## Mus musculus Uso1 (General vesicular transport factor p115) (entries 1 to 225 of 450)

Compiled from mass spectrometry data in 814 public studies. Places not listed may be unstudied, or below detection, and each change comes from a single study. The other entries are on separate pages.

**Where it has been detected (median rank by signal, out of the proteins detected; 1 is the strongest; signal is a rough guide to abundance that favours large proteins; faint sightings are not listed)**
• lung fibroblasts: no. 130 of 7100 (1 study)
• submandibular gland: no. 120 of 3900 (1 study)
• lacrimal gland: no. 77 of 1500 (1 study)
• sublingual gland: no. 170 of 3900 (1 study)
• liver sinusoidal endothelial cells: no. 260 of 6500 (1 study)
• NSC-34 cells: no. 260 of 6300 (1 study)
• embryo head: no. 290 of 7400 (1 study)
• MH22a cells: no. 320 of 6300 (1 study)
• cortical astrocytes: no. 330 of 6500 (1 study)
• pancreatic islets: no. 310 of 5500 (7 studies, 82 to 460)
• Paneth cells (Mus musculus with Salmonella enterica): no. 300 of 4600 (1 study)
• B16-F10 cells: no. 400 of 7400 (1 study)
• peritoneal mast cells: no. 320 of 4700 (1 study)
• B16 cells: no. 350 of 5600 (1 study)
• cardiac endothelial cells: no. 220 of 2100 (1 study)
• spermatocytes: no. 400 of 7000 (1 study)
• diaphragm: no. 390 of 6100 (1 study)
• Paneth cells: no. 340 of 4600 (1 study)
• KP-1 cells: no. 310 of 3600 (1 study)
• pancreas: no. 360 of 4800 (4 studies, 140 to 500)
• TtT/GF cells: no. 240 of 2000 (1 study)
• ML-1 cells: no. 450 of 7000 (1 study)
• pericytes: no. 380 of 5000 (1 study)
• peritoneal exudate cells: no. 400 of 4700 (1 study)
• spinal cord neural stem cells: no. 430 of 5400 (1 study)
• E0771 cells: no. 450 of 6000 (1 study)
• intestinal villus: no. 200 of 1000 (1 study)
• colon epithelium (Mus musculus with Citrobacter rodentium): no. 490 of 6300 (1 study)
• skin fibroblasts: no. 460 of 5400 (1 study)
• cortical neurons (Mus musculus with West Nile virus): no. 440 of 4800 (1 study)
• NCU10K cells: no. 380 of 3600 (1 study)
• 1-cell embryo: no. 290 of 2000 (2 studies, 230 to 350)
• germinal vesicle oocytes: no. 400 of 3800 (2 studies, 370 to 420)
• 4-cell embryo: no. 270 of 1700 (4 studies, 220 to 620)
• Pfa1 cells: no. 420 of 4100 (1 study)
• tenocytes: no. 530 of 6200 (1 study)
• dorsal root ganglion: no. 600 of 7900 (3 studies, 220 to 620)
• proximal colon: no. 520 of 5900 (1 study)
• late 2-cell embryo: no. 490 of 5200 (2 studies, 440 to 550)
• lens fiber cells: no. 330 of 2300 (1 study)
• podocytes: no. 510 of 5500 (2 studies, 290 to 730)
• intestinal crypt (Paneth cell-enriched): no. 220 of 1000 (1 study)
• 2-cell embryo: no. 300 of 1800 (2 studies, 280 to 320)
• 8-cell embryo: no. 300 of 1900 (4 studies, 220 to 640)
• kidney medullary cells: no. 460 of 4200 (1 study)
• full-grown oocytes: no. 400 of 3200 (2 studies, 290 to 510)
• N9 microglia: no. 570 of 6300 (1 study)
• MII oocytes: no. 520 of 5200 (3 studies, 300 to 580)
• MutuDC cells: no. 580 of 6400 (1 study)
• gastric epithelial cells: no. 480 of 4400 (1 study)
• ileum: no. 450 of 3800 (2 studies, 290 to 620)
• KPK cells: no. 450 of 3700 (1 study)
• fibroblasts: no. 600 of 6400 (2 studies, 420 to 770)
• late 1-cell embryo: no. 550 of 5200 (2 studies, 510 to 590)
• distal colon: no. 590 of 6000 (1 study)
• mIMCD-3 cells: no. 560 of 5100 (2 studies, 540 to 580)
• spermatogonia: no. 620 of 5900 (2 studies, 440 to 790)
• midbrain: no. 580 of 5100 (1 study)
• glomeruli: no. 810 of 9700 (1 study)
• LM3 cells: no. 640 of 5800 (1 study)
• metaphase II oocytes: no. 350 of 1600 (1 study)
• colon epithelial cells: no. 590 of 4700 (5 studies, 380 to 770)
• Th2 cells: no. 740 of 7200 (2 studies, 560 to 920)
• LLC cells: no. 650 of 5500 (1 study)
• round spermatids: no. 700 of 6100 (2 studies, 350 to 1000)
• lymph node T cells: no. 750 of 7000 (1 study)
• osteoclasts: no. 530 of 3400 (1 study)
• spinal cord macrophages: no. 830 of 8400 (1 study)
• prefrontal cortex: no. 680 of 5600 (4 studies, 420 to 840)
• spleen B cells: no. 700 of 5900 (2 studies, 650 to 750)
• posterior presomitic mesoderm: no. 790 of 7400 (1 study)
• liver endothelial cells: no. 600 of 4100 (1 study)
• iKras PDAC cells: no. 670 of 5100 (1 study)
• MIN6 cells: no. 700 of 5600 (2 studies, 220 to 1200)
• calvarial osteoblasts: no. 660 of 4800 (1 study)
• prostate: no. 530 of 3100 (2 studies, 500 to 550)
• hippocampal slice culture: no. 400 of 1800 (1 study)
• B cells: no. 740 of 6000 (3 studies, 630 to 910)
• forebrain: no. 660 of 4700 (2 studies, 300 to 1000)
• C2C12 cells: no. 760 of 6100 (2 studies, 600 to 920)
• glomerular endothelial cells: no. 620 of 4000 (1 study)
• cortical cultures: no. 640 of 4200 (1 study)
• nucleus pulposus: no. 650 of 4300 (1 study)
• alveolar type 2 cells: no. 610 of 3700 (1 study)
• cortical cultures (Mus musculus with Human alphaherpesvirus 1): no. 640 of 4100 (1 study)
• IMG microglial cells: no. 880 of 7700 (2 studies, 600 to 1200)
• oocytes and preimplantation embryos: no. 520 of 2600 (1 study)
• lung adenocarcinoma cells: no. 760 of 5500 (1 study)
• mini-oocytes: no. 800 of 6000 (1 study)
• cortico-hippocampal neurons: no. 640 of 3800 (1 study)
• cancer-associated fibroblasts: no. 770 of 5500 (1 study)
• NIH-3T3 cells: no. 700 of 4600 (8 studies, middle half 500 to 820)
• macrophages: no. 770 of 5500 (2 studies, 750 to 790)
• gastruloids: no. 740 of 5000 (1 study)
• anterior presomitic mesoderm: no. 910 of 7500 (1 study)
• embryo: no. 780 of 5400 (2 studies, 500 to 1000)
• somites: no. 920 of 7500 (1 study)
• neural retina: no. 850 of 6200 (2 studies, 560 to 1100)
• RAW264.7 cells (Mus musculus with Streptococcus suis): no. 570 of 2800 (1 study)
• striatum: no. 810 of 5700 (7 studies, 540 to 1700)
• hepatoma cells: no. 1000 of 8600 (1 study)
• mast cells: no. 880 of 6600 (1 study)
• C2C12 myotubes: no. 670 of 3700 (4 studies, 580 to 1100)
• spleen T cells: no. 630 of 3300 (1 study)
• neocortex: no. 790 of 5100 (1 study)
• blastocyst: no. 720 of 4200 (5 studies, 610 to 1200)
• muscle: no. 660 of 3500 (3 studies, 580 to 880)
• CLU177 cells: no. 720 of 4100 (1 study)
• thalamus: no. 800 of 5200 (2 studies, 710 to 900)
• mammary tumor cells: no. 580 of 2700 (1 study)
• cultured microglia: no. 940 of 7000 (1 study)
• abscess interface (Mus musculus with Staphylococcus aureus): no. 530 of 2200 (1 study)
• hippocampal CA pyramidal cell layer: no. 690 of 3800 (1 study)
• morula: no. 560 of 2400 (4 studies, 250 to 950)
• lung tumor: no. 810 of 5000 (2 studies, 790 to 840)
• forebrain excitatory neurons: no. 790 of 4700 (1 study)
• lymph node fibroblastic reticular cells: no. 600 of 2800 (1 study)
• bEnd.3 cells: no. 850 of 5300 (2 studies, 500 to 1200)
• intestinal crypts: no. 710 of 3800 (2 studies, 630 to 800)
• AML cells: no. 890 of 5600 (1 study)
• preosteoclasts: no. 890 of 5600 (1 study)
• reticulocytes: no. 540 of 2000 (1 study)
• visceral adipose tissue: no. 960 of 6300 (2 studies, 790 to 1100)
• kidney glomerulus: no. 1100 of 8800 (1 study)
• back skin: no. 730 of 3600 (1 study)
• Hoxb8-derived macrophages: no. 880 of 5100 (2 studies, 730 to 1000)
• lens: no. 680 of 3100 (2 studies, 640 to 730)
• cultured hippocampal neurons: no. 820 of 4400 (1 study)
• reprogrammed hepatocytes: no. 760 of 3800 (1 study)
• heart left ventricle: no. 850 of 4600 (4 studies, 450 to 1200)
• AML12 cells: no. 800 of 4100 (3 studies, 600 to 1200)
• subcutaneous adipose tissue: no. 990 of 6200 (2 studies, 820 to 1200)
• pulmonary artery smooth muscle cells: no. 590 of 2200 (1 study)
• Neuro-2a cells: no. 910 of 5200 (4 studies, 580 to 1200)
• cortical neurons: no. 880 of 4900 (9 studies, middle half 720 to 1100)
• MPC3 cells: no. 640 of 2500 (1 study)
• immortalized macrophages: no. 740 of 3400 (2 studies, 490 to 1000)
• oocytes: no. 670 of 2800 (6 studies, 430 to 1800)
• spleen: no. 1000 of 6300 (12 studies, middle half 690 to 1400)
• embryonic fibroblasts: no. 900 of 4800 (26 studies, middle half 610 to 1000)
• stomach: no. 1100 of 7700 (3 studies, 1000 to 1400)
• testis: no. 930 of 5200 (9 studies, middle half 640 to 1200)
• activated B cells: no. 1100 of 7800 (2 studies, 1100 to 1200)
• kidney: no. 930 of 5100 (26 studies, middle half 680 to 1400)
• activated CD4+ T cells: no. 890 of 4600 (2 studies, 720 to 1100)
• muscle satellite cells: no. 680 of 2700 (1 study)
• peritoneal macrophages: no. 1100 of 6800 (1 study)
• natural killer cells: no. 900 of 4600 (2 studies, 640 to 1200)
• blood progenitor cells: no. 1200 of 8300 (1 study)
• intestinal smooth muscle: no. 420 of 960 (1 study)
• thymus: no. 1200 of 7800 (3 studies, 820 to 2000)
• ovary: no. 1100 of 6900 (2 studies, 680 to 1600)
• colonic mucus: no. 530 of 1500 (1 study)
• paw skin: no. 1200 of 6900 (2 studies, 1100 to 1200)
• liver: no. 930 of 4500 (93 studies, middle half 600 to 1100)
• MEF cells: no. 1000 of 5100 (1 study)
• colon: no. 810 of 3300 (12 studies, middle half 690 to 1100)
• neural progenitor cells: no. 680 of 2400 (3 studies, 490 to 2100)
• retina: no. 780 of 3100 (15 studies, middle half 550 to 900)
• intestine: no. 1200 of 7600 (3 studies, 550 to 1400)
• lung tumor-derived cells: no. 600 of 1800 (1 study)
• hippocampal neurons: no. 1200 of 7300 (2 studies, 700 to 1700)
• small intestine: no. 1100 of 6000 (2 studies, 960 to 1200)
• lung: no. 1000 of 5400 (20 studies, middle half 710 to 1400)
• right atrium: no. 1100 of 5500 (2 studies, 710 to 1400)
• intestinal organoids: no. 960 of 4600 (3 studies, 710 to 1100)
• small cell lung cancer cells: no. 1100 of 5700 (1 study)
• thoracic aorta: no. 1300 of 7900 (1 study)
• lung neutrophils: no. 910 of 4000 (2 studies, 550 to 1300)
• gonadal white adipocytes: no. 1300 of 7600 (1 study)
• cytotoxic T cells: no. 1200 of 6600 (5 studies, 760 to 1300)
• blood basophils: no. 880 of 3700 (1 study)
• primary neurons: no. 1400 of 9200 (1 study)
• bone marrow-derived macrophages: no. 870 of 3600 (13 studies, middle half 670 to 1100)
• astrocytes: no. 1200 of 6800 (2 studies, 1000 to 1400)
• bone marrow-derived dendritic cells (Mus musculus with Murine coronavirus): no. 740 of 2600 (1 study)
• BV-2 cells: no. 1100 of 6000 (5 studies, 710 to 1400)
• sciatic nerve: no. 1100 of 5500 (6 studies, 480 to 2200)
• activated splenocytes: no. 1000 of 5000 (1 study)
• Ba/F3 cells: no. 1000 of 4900 (3 studies, 1000 to 1100)
• head: no. 1100 of 5800 (1 study)
• RAW264.7 cells: no. 1000 of 4900 (5 studies, 360 to 1300)
• pancreatic epithelial cells: no. 1100 of 5400 (1 study)
• cardiac outflow tract: no. 1200 of 6200 (1 study)
• large intestine: no. 1300 of 7300 (1 study)
• hypothalamus: no. 1200 of 6000 (7 studies, 700 to 1800)
• 3T3-L1 adipocytes: no. 810 of 3000 (1 study)
• dentate gyrus granule cell layer: no. 920 of 3700 (1 study)
• left atrium: no. 1100 of 5300 (2 studies, 700 to 1500)
• cecum: no. 980 of 4200 (1 study)
• cerebral cortex: no. 1000 of 4500 (15 studies, middle half 790 to 1300)
• ventral tegmental area: no. 860 of 3200 (1 study)
• hepatocytes: no. 1100 of 5300 (4 studies, 510 to 1200)
• hippocampus: no. 990 of 4200 (40 studies, middle half 830 to 1400)
• cortical projection neurons: no. 580 of 1400 (1 study)
• bone marrow monocytes: no. 980 of 4100 (1 study)
• embryonic stem cells: no. 1100 of 4900 (26 studies, middle half 860 to 1400)
• primary myoblasts: no. 1100 of 5000 (2 studies)
• naive CD4+ T cells: no. 920 of 3500 (4 studies, 420 to 1100)
• naive CD8+ T cells: no. 1100 of 4700 (2 studies, 970 to 1200)
• brain: no. 1100 of 5000 (43 studies, middle half 800 to 1400)
• muscle-tendon junction: no. 910 of 3400 (1 study)
• cortex: no. 1200 of 5400 (2 studies, 960 to 1300)
• kidney tubules: no. 1200 of 6100 (2 studies)
• CD8+ T cells: no. 1300 of 6500 (15 studies, middle half 1000 to 1600)
• forepaw: no. 940 of 3500 (1 study)
• kidney abscess (Mus musculus with Staphylococcus aureus): no. 730 of 2100 (1 study)
• splenic red pulp macrophages: no. 1300 of 6400 (1 study)
• bone marrow inflammatory monocytes: no. 1300 of 6700 (1 study)
• corpus callosum: no. 1200 of 5100 (2 studies, 1100 to 1200)
• T cells: no. 1300 of 6100 (3 studies, 1100 to 1400)
• bone marrow-derived dendritic cells: no. 870 of 2900 (2 studies, 760 to 980)
• microglia: no. 1200 of 5600 (10 studies, middle half 940 to 1300)
• Pfa1 embryonic fibroblasts: no. 710 of 1900 (1 study)
• intestinal epithelial cells: no. 1400 of 7300 (1 study)
• primary hepatocytes: no. 1100 of 4900 (2 studies, 990 to 1300)
• neuroblastoma tumor: no. 1500 of 8200 (2 studies, 1300 to 1700)
• bone marrow pro/pre-B cells: no. 1100 of 4200 (1 study)
• jejunum: no. 1100 of 4500 (4 studies, 570 to 2400)
• mesangial cells: no. 980 of 3500 (1 study)
• cardiomyocytes: no. 1000 of 3900 (2 studies, 960 to 1100)
• GT1-7 cells: no. 1000 of 3700 (1 study)
• sperm: no. 1100 of 4600 (2 studies, 920 to 1400)
• Th17 cells: no. 1100 of 4600 (2 studies, 1000 to 1300)
• bone marrow-derived macrophages (Mus musculus with Mycobacterium avium): no. 780 of 2100 (1 study)